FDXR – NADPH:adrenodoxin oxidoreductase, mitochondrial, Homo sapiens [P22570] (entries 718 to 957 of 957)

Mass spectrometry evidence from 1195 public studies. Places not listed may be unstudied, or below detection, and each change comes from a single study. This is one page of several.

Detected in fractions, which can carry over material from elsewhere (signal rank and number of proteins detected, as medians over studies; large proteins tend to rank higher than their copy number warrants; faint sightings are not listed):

- fibroblasts, organelles; #1400 of 6700 (1 study)
- A549 cells, early endosomes (Homo sapiens with Influenza A virus); #1500 of 7400 (1 study)
- A549 cells, late endosomes (Homo sapiens with Influenza A virus); #1600 of 7200 (1 study)
- bronchial epithelial cells, mucus; #1200 of 4000 (1 study)
- fibroblasts, organelles (Homo sapiens with Murine respirovirus); #1600 of 6700 (1 study)
- naive pluripotent stem cells, chromatin; #1400 of 5600 (1 study)
- fibroblasts, nucleus; #1600 of 6600 (1 study)
- fibroblasts, nucleus (Homo sapiens with Murine respirovirus); #1800 of 6600 (1 study)
- IMR-90 cells, soluble fraction; #1900 of 7100 (1 study)
- IMR-90 cells, insoluble fraction; #2000 of 7300 (1 study)

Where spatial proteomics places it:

- mitochondrion; U2OS cells, NCI-H2009 cells, Flp-In 293 cells, MRC-5 cells, fibroblasts, liver, HEK293 cells, SGBS adipocytes, iPSC-CMs, A549 cells

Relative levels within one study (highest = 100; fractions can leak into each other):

- SK-BR-3 cells 100, LCC2 cells 96, MCF7 cells 91, HCC1937 cells 72, down to HCC1187 cells 44
- T47D cells 100, MDA-MB-157 cells 72, CAL-51 cells 71, MCF7 cells 70, down to BT-20 cells 42
- hepatocytes 100, hepatic stellate cells 67, liver sinusoidal endothelial cells 33, Kupffer cells 27
- foreskin fibroblasts 100, embryoid bodies 54, embryonic stem cells 50
- ACHN cells 100, A-498 cells 42, Caki-2 cells 18, Caki-1 cells 11
- EBV B lymphoblastoid cells cell surface 100, KOPN-8 cells cell surface 47, BEL-1 cells cell surface 36, RS4;11 cells cell surface 10, down to SUP-B15 cells cell surface 4
- SD-1 cells 100, SIG-M5 cells 45, MV4-11 cells 44, OCI-AML3 cells 38, down to NB4 cells 5
- SK-MEL-1 cells 100, G-361 cells 81, SK-MEL-3 cells 42, A375 cells 34, down to RPMI-7951 cells 16
- TALL-104 cells 100, Kasumi-10 cells 54, COG-LL-356h cells 53, CCRF-SB cells 50, down to SUP-B15 cells 16
- KYSE-270 cells 100, TT cells 37, COR-L24 cells 23, SU.86.86 cells 16
- foreskin fibroblasts 100, 2102Ep cells 50, embryonic stem cells 3
- Caco-2 cells membranes 100, SK-BR-3 cells membranes 36, PNT2 cells membranes 14
- NUGC cells 100, HFE cells 46, MKN cells 43
- fractions of trophectoderm stem cells: nanovesicles 100, whole 31
- U2OS cells 100, HCT116 cells 22, RPE1 cells 13, HEK293T cells 11
- HepG2 cells 100, HuH-6 cells 44, SNU-387 cells 10, HLE cells 9, down to Huh7 cells 4
- K562 cells 100, MCF7 cells 71, A431 cells 69, LPS141 cells 42, down to BLM cells 11
- SW1990 cells 100, MIA PaCa-2 cells 79, AsPC-1 cells 47, HPAC cells 47, down to Panc 10.05 cells 18
- HepG2 cells 100, A549 cells 42, LNCaP cells 41, U2OS cells 39, down to GAMG cells 7
- HepG2 cells 100, Huh-6 cells 44, SNU-387 cells 10, HLE cells 9, down to Huh7 cells 4
- NLF cells 100, SH-SY5Y cells 38, NBL-S cells 37
- astrocytes 100, GIN8 cells 37, GIN28 cells 15, GIN31 cells 13
- astrocytes membranes 100, GIN8 cells membranes 23, GIN28 cells membranes 15, GIN31 cells membranes 13
- pancreatic stellate cells 100, PANC-1 and stellate cell co-culture 53, PANC-1 cells 39
- JHOC-5 cells 100, IGROV1 cells 65, CaOV3 cells 54, A2780 cells 47, down to ES-2 cells 14
- K562 cells 100, NOMO-1 cells 24, MOLM-16 cells 10
- MCF10A cells 100, MDA-MB-231 cells 2, BT-549 cells 2
- fractions of HEK293T cells: whole 100, SEC61b-positive ER membrane vesicles 56, microsomes 25
- fractions of MDA-MB-231 cells: motile vesicles 100, blebbisomes 42, large extracellular vesicles 34, small extracellular vesicles 25

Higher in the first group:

- 6 Gy irradiation (48 h) vs untreated, in PBRM1 knockout cells, in human 1BR3-hTERT immortalized fibroblasts: 4× (n=2)
- BRAF-inhibitor-resistant A375R vs parental A375, both DMSO-treated, in BRAF-inhibitor-resistant human A375R melanoma cells selected with PLX4032 vs human A375 melanoma cells: 1.7× (n=4)
- cisplatin-resistant vs control, in human A549 lung adenocarcinoma cells: 4× (n=3)
- actinomycin D + nutlin-3a vs untreated, in human A549 lung carcinoma cells (lysate): 10× (n=3)
- MDM2 knockout vs non-targeting control, both infected with SARS-CoV-2, in human A549 lung adenocarcinoma cells expressing ACE2 and H2B-mRFP, infected with SARS-CoV-2: 1.8× (n=4)
- RTCB knockout vs non-targeting control, both pre-treated with interferon alpha, in human A549 lung adenocarcinoma cells pre-treated with interferon alpha: 1.6× (n=4)
- cisplatin vs dimethylformamide vehicle, in human A549 lung carcinoma cells: 3.7× (n=5)
- 4 Gy ionizing radiation vs unirradiated, both control siRNA, in human A549 lung carcinoma cells: 2.2× (n=3)
- 4 Gy ionizing radiation vs unirradiated, both PRDX6 knockdown, in human A549 lung carcinoma cells: 2.5× (n=3)
- tubercidin vs DMSO, SARS-CoV infected, in human A549-ACE2 cells: 1.9× (n=4)
- tubercidin vs DMSO, SARS-CoV-2 infected, in human A549-ACE2 cells: 2× (n=4)
- EBV infection (4 days) vs uninfected, in primary B cells isolated from human peripheral blood and cultured: 1.7× (n=3)
- EBV infection (7 days) vs uninfected, in primary B cells isolated from human peripheral blood and cultured: 2.4× (n=3)
- EBV infection (14 days) vs uninfected, in primary B cells isolated from human peripheral blood and cultured: 2.3× (n=3)
- EBV infection (28 days) vs uninfected, in primary B cells isolated from human peripheral blood and cultured: 2.8× (n=3)
- triple-negative breast tumor vs matched adjacent non-tumor tissue, in surgically resected breast tissue from patients with triple-negative breast cancer: 1.6× (n=9)
- TWS119 (7 µmol/L) vs DMSO, in chronically stimulated human primary CD8+ T cells expanded in culture: 2.2× (n=3)
- doxycycline-induced EWSR1-ERG knockdown vs untreated, in human CHLA-25 Ewing sarcoma cells with doxycycline-inducible EWSR1-ERG shRNA: 1.8× (n=3)
- cortical organoids (BrainPhys medium) vs undifferentiated iPSCs, in 10-week cortical organoids differentiated from human induced pluripotent stem cells vs human induced pluripotent stem cells (UCLiOO017-A-1 line): 1.5× (n=3)
- STM METTL3 inhibitor vs DMSO, in cultured human cells: 1.5× (n=4)
- conversion into adipocyte-like cells vs non-converted fibroblasts, in normal human dermal fibroblasts cultured in vitro: 2× (n=6)
- 30 days of differentiation vs undifferentiated stem cells, in human neocortex-derived neuroepithelial stem cell cultures: 11× (n=3)
- 60 days of differentiation vs undifferentiated stem cells, in human neocortex-derived neuroepithelial stem cell cultures: 19× (n=3)
- 90 days of differentiation vs undifferentiated stem cells, in human neocortex-derived neuroepithelial stem cell cultures: 15× (n=3)
- 120 days of differentiation vs undifferentiated stem cells, in human neocortex-derived neuroepithelial stem cell cultures: 10× (n=2)
- rosiglitazone vs solvent control, in adipocytes differentiated in culture from stromal vascular fraction cells of human subcutaneous adipose tissue: 2.7× (n=7)
- embryoid bodies vs iPSCs, in embryoid bodies differentiated from human hi12 iPSCs vs human hi12 induced pluripotent stem cells: 1.4× (n=3)
- YRDC knockdown vs control knockdown, both in high threonine medium, in human GSC456 glioblastoma stem cells: 1.8× (n=4)
- E326K GCase overexpression vs empty vector, in human Flp-In T-REx HEK293 cells inducibly expressing V5-FLAG-tagged GCase or empty vector: 1.4× (n=2)
- MRPS27 knockout vs wild type, in human HEK293 cells: 2.7× (n=4)
- hypoxia (1% O2, 1 week) vs normoxia (21% O2), in human HEK293 wild-type cells: 1.5× (n=3)
- ATPAF1, ATPAF2 and FMC1 triple knockout vs wild type, in mitoplasts from human HEK293 cells: 2× (n=2)
- chronic heat stress 39 °C for 4 days vs 37 °C, wild type, in human HEK293T cells: 2.3× (n=3)
- chronic heat stress 39 °C for 4 days vs 37 °C, Hsp90α knockout, in human HEK293T cells: 2.6× (n=3)
- chronic heat stress 39 °C for 4 days vs 37 °C, Hsp90β knockout, in human HEK293T cells: 3.2× (n=3)
- 14 days on 3D PDMS scaffolds vs day 0, in CD34-positive hematopoietic stem cells from mobilized peripheral blood of healthy donors, expanded in vitro: 1.6× (n=4)
- day 11 vs day 7 of culture, in human hematopoietic stem cells cultured ex vivo: 3.6× (n=4)
- day 12 of HC3X differentiation vs day 0 undifferentiated, in human induced pluripotent stem cells undergoing hepatogenic differentiation: 2× (n=4)
- narciclasine (24 h) vs DMSO, in human HMC3 microglial cells: 1.7× (n=3)
- miR-940 overexpression vs control pre-miR transfection, in human HT-1080 fibrosarcoma cells: 3.3× (n=4)
- PHD2 and GSTP1 double knockout vs control, in human HT29 colorectal cancer cells: 2.4× (n=3)
- ionizing radiation-induced senescence vs proliferating cells, in human hTERT RPE-1 retinal pigment epithelial cells: 3.4× (n=4)
- day 7 vs day 0 of differentiation, in human imBMEP-A immortalized bone marrow erythroid progenitor cells: 3× (n=8)
- replicative senescent vs proliferative, in NP-40-insoluble fraction of human IMR90 lung fibroblasts: 1.8× (n=4)
- replicative senescent vs proliferative, both ATP-supplemented, in NP-40-insoluble fraction of human IMR90 lung fibroblasts: 2× (n=4)
- replicative senescent vs proliferative, in NP-40-soluble fraction of human IMR90 lung fibroblasts: 1.7× (n=4)
- replicative senescent vs proliferative, both ATP-supplemented, in NP-40-soluble fraction of human IMR90 lung fibroblasts: 1.6× (n=4)
- replicative senescent vs proliferative, in total lysate of human IMR90 lung fibroblasts: 1.8× (n=4)
- Inflachromene (5 days) vs untreated, in proliferative early-passage human IMR90 lung fibroblasts: 3.7× (n=3)
- serum starvation (0.01% FBS, 1 day) vs complete medium, in proliferative early-passage human IMR90 lung fibroblasts: 1.9× (n=3)
- replicative senescent vs proliferative cells, in human IMR90 lung fibroblasts: 1.6× (n=4)
- replicative senescence vs proliferative cells, in human IMR90 lung fibroblasts: 1.6× (n=4)
- replicative senescence vs proliferative, in human IMR90 lung fibroblasts: 1.6× (n=4)
- induced hepatocytes vs iPSCs, both control, in induced hepatocytes differentiated from human iPSCs in culture vs human induced pluripotent stem cells: 2.4× (n=5)
- day 2 vs day 0 of neuronal differentiation, in H9 human embryonic stem cells differentiating into induced neurons by NGN2 induction: 1.5× (n=2)
- day 4 vs day 0 of neuronal differentiation, in H9 human embryonic stem cells differentiating into induced neurons by NGN2 induction: 4.3× (n=2)
- day 6 vs day 0 of neuronal differentiation, in H9 human embryonic stem cells differentiating into induced neurons by NGN2 induction: 3.2× (n=2)
- day 8 vs day 0 of neuronal differentiation, in H9 human embryonic stem cells differentiating into induced neurons by NGN2 induction: 3.3× (n=2); this study has 3 more such comparisons
- day 60 vs day 5 of maturation, cTnC D65A mutant, in human iPSC-derived cardiomyocytes: 1.8× (n=3)
- day 17 of differentiation vs day 0, in human induced pluripotent stem cells differentiated into keratinocytes in culture: 1.6× (n=5)
- day 3 of neuronal differentiation vs undifferentiated iPSCs, in human KOLF2.1J iPSCs differentiated into neurons in culture: 2.1× (n=5)
- day 7 of neuronal differentiation vs undifferentiated iPSCs, in human KOLF2.1J iPSCs differentiated into neurons in culture: 2.6× (n=5)
- day 10 of neuronal differentiation vs undifferentiated iPSCs, in human KOLF2.1J iPSCs differentiated into neurons in culture: 2× (n=5)
- day 14 of neuronal differentiation vs undifferentiated iPSCs, in human KOLF2.1J iPSCs differentiated into neurons in culture: 1.7× (n=5)
- day 21 of neuronal differentiation vs undifferentiated iPSCs, in human KOLF2.1J iPSCs differentiated into neurons in culture: 1.6× (n=5)
- day 5 vs day 0 of doxycycline-induced NGN3 differentiation, in human NGN3-inducible iPSC-derived neurons (NGN3m line) differentiated in culture: 1.8× (n=3)
- day 7 of differentiation vs day 0 iPSCs, in human Ff-I01 iPSCs differentiated into hepatocyte-like cells in 2D culture: 1.7× (n=3)
- day 9 of differentiation vs day 0 iPSCs, in human Ff-I01 iPSCs differentiated into hepatocyte-like cells in 2D culture: 1.9× (n=3)
- PMA vs untreated, in SNORD127-inactivated cells, in human K562 cells with SNORD127 gene inactivated: 2.4× (n=3)
- PMA vs untreated, in SNORD98-inactivated cells, in human K562 cells with SNORD98 gene inactivated: 2× (n=4)
- PMA vs untreated, in SNORD91A-inactivated cells, in human K562 cells with SNORD91A gene inactivated: 2× (n=4)
- differentiation day 1 (24 h) vs proliferating myoblasts (day -1), in immortalized human KM155C25 skeletal muscle satellite cells: 1.3× (n=3)
- differentiation day 2 (48 h) vs proliferating myoblasts (day -1), in immortalized human KM155C25 skeletal muscle satellite cells: 1.6× (n=3)
- differentiation day 3 (72 h) vs proliferating myoblasts (day -1), in immortalized human KM155C25 skeletal muscle satellite cells: 1.6× (n=3)
- differentiation day 4 (96 h) vs proliferating myoblasts (day -1), in immortalized human KM155C25 skeletal muscle satellite cells: 1.5× (n=3)
- apalutamide-resistant vs parental, in human LNCaP prostate cancer cells grown as 3D organoids in matrix: 1.7× (n=4)
- LNCaP prostate cancer cells vs benign RWPE-1 cells, both in MEM, in human LNCaP prostate cancer cells vs human RWPE-1 benign prostate epithelial cells: 2.1× (n=3)
- compound T (48 h) vs DMSO, in human LNCaP cells: 1.7× (n=3)
- doxycycline-induced CTTN knockdown vs uninduced, in Mel-167 circulating melanoma tumor cell line with doxycycline-inducible CTTN shRNA: 2.7× (n=3)
- talazoparib (50 nM, 48 h) vs DMSO, in human MEL202 uveal melanoma cells with SF3B1 R625G mutation: 1.8× (n=3)
- talazoparib (50 nM, 48 h) vs DMSO, in human MEL202 R625G-DEG (SF3B1 revertant, degron knock-in) uveal melanoma cells: 1.9× (n=2)
- dexamethasone plus spironolactone 10 µM vs solvent control, in human MM1.S multiple myeloma cells: 1.5× (n=4)
- neural progenitor cells vs pluripotent stem cells, in neural progenitor cells differentiated from human induced pluripotent stem cells vs human induced pluripotent stem cells: 1.7× (n=6)
- day 21 neural stem cells vs day 0 iPSCs, in 3D neural stem cell spheroids derived from human SBAD2 iPSCs by neural induction vs human SBAD2 induced pluripotent stem cells: 1.6× (n=5)
- doxycycline-induced CDS2 knockout vs DMSO vehicle, in human OMM2.5 uveal melanoma cells expressing Cas9 with a doxycycline-inducible CDS2 sgRNA: 1.6× (n=3)
- RMC-7977 (168 h) vs DMSO, in human PANC-1 pancreatic cancer cells: 1.6× (n=3)
- day 59 duct-like organoids vs day 13 pancreatic progenitors, in pancreatic cells differentiated in vitro from human embryonic stem cell line HUES8: 1.6× (n=3)
- 5 uM brequinar (24 h) vs DMSO, in human PaTu-8902 pancreatic cancer cells: 1.3× (n=3)
- 500 nM brequinar (7 days) vs DMSO, in human PaTu-8902 pancreatic cancer cells: 1.9× (n=3)
- 5 uM brequinar (7 days) vs DMSO, in human PaTu-8902 pancreatic cancer cells: 2.2× (n=3)
- 5 uM brequinar (24 h) vs DMSO, in human PaTu-8988T pancreatic cancer cells: 1.9× (n=3)
- ZNF217 knockout vs wild type, in human RC-K8 lymphoma cell clones: 1.8× (n=4)
- STAU1 knockdown vs control, in human RD embryonal rhabdomyosarcoma cells: 4.2× (n=3)
- day 8 vs day 0 of neuronal induction, 2D culture, in human ReNcell neural stem cells differentiated into neurons: 1.4× (n=2)
- day 18 vs day 0 of neuronal induction, 2D culture, in human ReNcell neural stem cells differentiated into neurons: 1.9× (n=2)
- day 8 vs day 0 of neuronal induction, 3D culture, in human ReNcell neural stem cells differentiated into neurons: 1.7× (n=2)
- day 18 vs day 0 of neuronal induction, 3D culture, in human ReNcell neural stem cells differentiated into neurons: 2.5× (n=2)
- doxycycline-induced EWSR1-FLI1 knockdown vs untreated, in human RH-1 Ewing sarcoma cells with doxycycline-inducible EWSR1-FLI1 shRNA: 1.6× (n=3)
- CTCF degradation by IAA (48 h) vs untreated, in human SEM B-cell acute lymphoblastic leukemia cells carrying an auxin-inducible degron on CTCF: 1.3× (n=3)
- retinoic acid (7 days) vs vehicle, in human SH-SY5Y neuroblastoma cells: 1.5× (n=3)
- differentiated vs undifferentiated, wild type, in human SH-SY5Y neuroblastoma cells: 1.6× (n=3)
- FT671 vs DMSO, undifferentiated, in human SH-SY5Y neuroblastoma cells: 5.4× (n=3)
- retinoic acid in 10% FBS for 6 days vs undifferentiated, in human SH-SY5Y neuroblastoma cells: 3.3× (n=3)
- retinoic acid then retinoic acid plus TPA in 10% FBS for 6 days vs undifferentiated, in human SH-SY5Y neuroblastoma cells: 3.2× (n=3)
- retinoic acid in 3% FBS for 6 days vs undifferentiated, in human SH-SY5Y neuroblastoma cells: 1.8× (n=3)
- retinoic acid then retinoic acid plus TPA in 3% FBS for 6 days vs undifferentiated, in human SH-SY5Y neuroblastoma cells: 2.2× (n=3)
- differentiation for 10 days vs undifferentiated, wild type, in human SH-SY5Y neuroblastoma cells: 2.7× (n=3)
- oxaliplatin vs untreated, both with scramble siRNA, in human SW620 colorectal cancer cells: 2.7× (n=3)
- oxaliplatin vs untreated, both with OGT knockdown, in human SW620 colorectal cancer cells: 1.9× (n=3)
- SW620 vs SW480 cells, in human SW620 colorectal adenocarcinoma cells vs human SW480 colorectal adenocarcinoma cells: 1.3× (n=3)
- MVA infection (12 h) vs mock-infected (12 h), in PMA-differentiated human THP-1 macrophages: 1.4× (n=2)
- MVA infection with cytosine arabinoside (12 h) vs mock-infected (12 h), in PMA-differentiated human THP-1 macrophages: 1.4× (n=2)
- Nutlin-3a (24 h) vs DMSO, in parental cells, in human U2OS osteosarcoma cells: 2.3× (n=10)
- Nutlin-3a (24 h) vs DMSO, in RFX7 knock-out cells, in human U2OS osteosarcoma cells: 1.9× (n=10)
- reconditioning with whole blood vs decellularized, in tissue-engineered human veins: 2.3× (n=15)
- TA shRNA knockdown vs wild type (10 days), in human WaGa Merkel cell carcinoma cells: 1.7× (n=3)

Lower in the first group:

- 22Rv1 prostate cancer cells vs benign RWPE-1 cells, both in MEM, in human 22Rv1 prostate cancer cells vs human RWPE-1 benign prostate epithelial cells: 2.3× (n=3)
- dBET6-resistant vs parental, in human A1847 ovarian cancer cells: 1.9× (n=4)
- thalidomide-degrader-resistant vs parental, in human A1847 ovarian cancer cells: 2.3× (n=4)
- osteogenic induction for 14 days vs growth medium (day 0), mock control cells, in human ASC/TERT1 adipose-derived mesenchymal stem cells carrying an empty vector: 1.7× (n=3)
- osteogenic induction for 14 days vs growth medium (day 0), control shRNA cells, in human ASC/TERT1 adipose-derived mesenchymal stem cells carrying a control shRNA vector: 1.6× (n=3)
- BT-549 triple-negative breast cancer cells vs non-tumorigenic MCF-10A cells, in human BT-549 breast cancer cells vs human MCF-10A breast epithelial cells: 49× (n=9)
- 3D culture vs 2D culture, in human C3A hepatocellular carcinoma cells: 3.5× (n=3)
- ERRα shRNA knockdown vs control shRNA, in human Caki-1 clear cell renal carcinoma cells: 2.7× (n=3)
- hESC-macrophage engraftment vs no macrophages, day 3, in engineered cardiac microtissues from human embryonic stem cell-derived cardiomyocytes and fibroblasts: 1.6× (n=7)
- hESC-macrophage engraftment vs no macrophages, day 14, in engineered cardiac microtissues from human embryonic stem cell-derived cardiomyocytes and fibroblasts: 1.8× (n=9)
- day 120 vs day 0 of differentiation, in human cerebral organoids derived from stem cells: 1.4× (n=4)
- colorectal cancer vs adenoma, in colorectal carcinoma tissue vs colorectal adenoma tissue: 1.6× (n=30)
- CHIP knockout vs wild type, both with DMSO, in human cultured cell line: 1.7× (n=3)
- CHIP knockout vs wild type, both treated with 17-AAG, in human cultured cell line: 1.7× (n=3)
- Barrett's esophagus vs normal esophagus, in esophageal biopsies from humans: 2.4× (n=5)
- STIL vs FOXJ1-negative epithelium, in laser-microdissected epithelial cells from human fallopian tube lesions and high-grade serous carcinoma: 3.4× (n=8)
- p53 signature vs FOXJ1-negative epithelium, in laser-microdissected epithelial cells from human fallopian tube lesions and high-grade serous carcinoma: 3.1× (n=5)
- invasive carcinoma vs FOXJ1-negative epithelium, in laser-microdissected epithelial cells from human fallopian tube lesions and high-grade serous carcinoma: 3.4× (n=6)
- BRG1 knockout after 8 months vs early time point, in human HCT116 colorectal cancer cells: 1.6× (n=2)
- AAV5 triple transfection (72 h) vs mock transfection, in human FreeStyle 293-F (HEK293) suspension cells: 1.6× (n=3)
- day 4 of differentiation vs day 0 iPSCs, in human Ff-I01 iPSCs differentiated into hepatocyte-like cells in 2D culture: 1.3× (n=2)
- day 21 of differentiation vs day 0 iPSCs, in human Ff-I01 iPSCs differentiated into hepatocyte-like cells in 2D culture: 1.5× (n=3)
- chronic BRAF-inhibitor resistant vs parental, both DMSO-treated, in human K029A melanoma cells: 1.5× (n=3)
- MYLIP knockdown vs non-targeting control, in lysosomes isolated by Lyso-IP from human K562 CRISPRi cells (total lysosomal extract): 1.3× (n=3)
- ATP6V1E1 knockdown vs non-targeting control, in lysosomes isolated by Lyso-IP from human K562 CRISPRi cells (total lysosomal extract): 1.3× (n=3)
- day 34 vs day 22 of differentiation, in kidney organoids differentiated from human induced pluripotent stem cells: 3.2× (n=3)
- hepatocellular carcinoma tumor vs adjacent non-tumor tissue, in liver tissue from patients with hepatocellular carcinoma: 2× (n=124)
- hepatocellular carcinoma tumor vs matched adjacent non-tumor tissue, in liver tissue of hepatocellular carcinoma patients: 3× (n=8)
- CL1-5 cell line vs CL1-0 cell line, in membrane proteins from human lung adenocarcinoma cell lines: quantified only in CL1-0 (n=3)
- TGF-β1 (10 days) vs untreated, in human MCF10A cells: 1.4× (n=2)
- long-term estrogen-deprived (LTED) vs parental, both serum-starved and unstimulated, in human MCF7 breast cancer cells: 1.9× (n=3)
- tamoxifen-resistant (TAMR) vs parental, both serum-starved and unstimulated, in human MCF7 breast cancer cells: 2.8× (n=3)
- long-term estrogen-deprived (LTED) cells in their own estrogen-free medium vs parental cells in normal medium, in human MCF7 breast cancer cells: 2× (n=3)
- tamoxifen-resistant (TAMR) cells with 4-hydroxytamoxifen vs parental cells in normal medium, in human MCF7 breast cancer cells: 2.8× (n=3)
- long-term estrogen deprivation vs parental regular medium, in human MCF7 breast cancer cells: 1.9× (n=3)
- TR-57 (150 nM, 48 h) vs DMSO vehicle, in human MDA-MB-231 triple-negative breast cancer cells: 3.9× (n=11)
- MDA-MB-231 triple-negative breast cancer cells vs non-tumorigenic MCF-10A cells, in human MDA-MB-231 breast cancer cells vs human MCF-10A breast epithelial cells: 32× (n=9)
- CPYPP (10 µM, 24 h) vs untreated, in human MDA-MB-435 cells: 1.5× (n=2)
- PMA (96 h) vs untreated, in human MO3.13 oligodendroglial cell line: 1.5× (n=3)
- PMA vs untreated, in human MO3.13 oligodendroglial cell line: 1.5× (n=3)
- IGF1 supplementation vs none, day 5 of differentiation, in primary human myotubes differentiated in culture from skeletal muscle myoblasts in serum-free medium: 1.5× (n=4)
- long-term zinc treatment vs untreated, in human PC-3 prostate cancer cells: 2.3× (n=3)
- JNJ-64619178 plus indisulam (96 h) vs DMSO, in human PSN1 pancreatic cancer cells: 2.2× (n=8)
- palbociclib alone (enlarged) vs palbociclib plus Torin1 for 6 days, in human RPE1 cells arrested in G1 with palbociclib: 1.3× (n=3)
- 2 days after wounding vs 1 day after wounding, in full-thickness skin biopsies from leg wounds of healthy older adults: 1.3× (n=14)
- 7 days after wounding vs 1 day after wounding, in full-thickness skin biopsies from leg wounds of healthy older adults: 1.6× (n=14)
- MZ1-resistant vs parental, in human SUM159 breast cancer cells: 1.6× (n=4)
- miR-141 overexpression vs scrambled control, in human WPMY-1 prostate stromal cells: quantified only in Scrambled control (n=3)

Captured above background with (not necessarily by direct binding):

- AGT-Mi-expressing cells vs untransfected cells, anti-AGT pull-down, in anti-AGT immunoprecipitates from human HEK293 cells: 2.9× (n=3)
- CPOX-HA pull-down vs mock, in anti-HA pull-downs from human HEK293 cells: quantified only in CPOX-HA (n=4)
- anti-SSBP1 antibody vs control IgG, in antibody-guided proximity-labeling pull-downs from human HEK293T cells: 5.7× (n=3)
- GPER1-APEX2 with estradiol vs APEX2-NES control, in streptavidin pull-downs of biotinylated proteins from human HEK293T cells transiently expressing APEX2 fusion proteins: 2.6× (n=3)
- AFG3L2-His pull-down vs cells without His-tagged bait, in anti-His pull-downs from human HEK293T Flp-In T-REx cells after DSP cross-linking and digitonin lysis: 3.5× (n=4)
- PRICKLE2 miniTurboID vs miniTurboID alone, in streptavidin pull-downs of biotinylated proteins from human HEK293 T-REx cells expressing miniTurboID-V5: 4.6× (n=5)
- STAT1-TurboID vs TurboID-GFP, no IFN-α2, in streptavidin pull-downs of biotinylated proteins from human MRC-5/hTERT lung fibroblasts expressing TurboID fusions: 15× (n=3)
- GFP-VPS4a pull-down vs GFP control pull-down, in anti-GFP pull-downs from human U2OS cells: quantified only in VPS4a bait (n=3)

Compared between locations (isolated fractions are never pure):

- immune-enriched vs tumor-enriched cellular neighborhood, in archival FFPE triple-negative breast cancer tissue, laser-microdissected cellular neighborhoods: 1.5× higher (n=4)
- membrane/organelle fraction vs cytosol, resting cells, in Homo sapiens CD4+ T cells: 3.3× higher (n=3)
- embryonic stem cells vs foreskin fibroblasts, in Homo sapiens: 22× lower (n=3)
- epithelium overlying fibroblastic foci vs IPF alveoli, in laser-capture microdissected formalin-fixed lung tissue from humans: 5.3× higher (n=11)
- FOXJ1-positive vs FOXJ1-negative epithelium, in laser-microdissected epithelial cells from human fallopian tube lesions and high-grade serous carcinoma: 2.1× higher (n=25)
- fibroblasts vs iPSCs, in Homo sapiens: 1.5× higher (n=3)
- foreskin fibroblasts vs H9 embryonic stem cells, in Homo sapiens: 1.7× higher (n=3)
- foreskin fibroblasts vs HS980 embryonic stem cells, in Homo sapiens: 2× higher (n=3)
- nuclear vs cytoplasmic fraction, mock-infected, in Homo sapiens foreskin fibroblasts: 2.3× lower (n=3)
- immortalized HCMEC/D3 cells vs primary HBMVEC, in Homo sapiens: 2.7× lower (n=3)
- HCT116 vs HCT15 cells, both with BSA vehicle, in Homo sapiens: 3.7× higher (n=6)
- nuclear fraction vs cytoplasmic fraction, in Homo sapiens HEK293F cells: quantified only in cytoplasm input (n=4)
- microsomes vs cell lysate, in human HEK293T cells expressing cleavable epitope-tagged REEP5: 2.5× lower (n=3)
- microsomes vs cell lysate, in human HEK293T cells expressing cleavable epitope-tagged SEC61b: 4.1× lower (n=3)
- HepG2 cells vs PH5CH hepatocytes, in Homo sapiens: 15× higher (n=3)
- HUVECs vs iPSCs, in Homo sapiens: 2.4× higher (n=3)
- 100,000 g pellet vs 10,000 g pellet, in extracellular vesicles from conditioned medium of human Jurkat cells: quantified only in 10K pellet (n=3)
- KURAMOCHI vs OVSAHO cells, in Homo sapiens: 1.9× higher (n=6)
- liver sinusoidal endothelial cells vs hepatocytes, in Homo sapiens: 2.8× lower (n=3)
- MCF-7 vs HEK293 cells, in Homo sapiens: 2.5× higher (n=3)
- MoVes vs small EVs, in extracellular vesicles from human MDA-MB-231 breast cancer cells: 4.1× higher (n=3)
- RKO cells vs iPSCs, in Homo sapiens: 1.3× higher (n=3)
- RS4;11 B-ALL cells vs EBV B lymphoblastoid cells, in Homo sapiens cell surface: 7.5× lower (n=3)
- SCC-25 cells vs HSC-6 cells, in Homo sapiens: 2.1× lower (n=3)

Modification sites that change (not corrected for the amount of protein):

- K287 acetylation (P22570): MS-275 (3 µM, 24 h) vs untreated, in human HAP1 cells: 1.8× higher (n=3)
- S317 phosphorylation (P22570): 10% serum (10 min) vs untreated, in human HaCaT cells: 2.1× higher (n=4)
- S38 phosphorylation (J3KTA3): cisplatin for 24 h vs untreated, V5-CT45 cells, in human OVCAR5 ovarian cancer cells: 2.6× lower (n=4)
- S396 phosphorylation (P22570): advanced heart failure vs non-failing control, in left ventricle myocardium of adult humans: 2.5× higher (n=8)